## Chlorocebus sabaeus VMP1 Vacuole membrane protein 1 [A0A0D9R0P9]

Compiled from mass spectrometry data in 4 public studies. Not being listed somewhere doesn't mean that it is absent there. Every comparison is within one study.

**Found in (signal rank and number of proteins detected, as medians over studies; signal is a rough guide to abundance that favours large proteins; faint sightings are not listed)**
• Vero E6 cells (Chlorocebus sabaeus with Severe acute respiratory syndrome coronavirus 2) — rank 1100 of 4400 (3 studies, 1100 to 3000)
• Vero E6 cells — rank 1700 of 5100 (2 studies, 530 to 2900)
• COS-7 cells — rank 2400 of 7900 (1 study)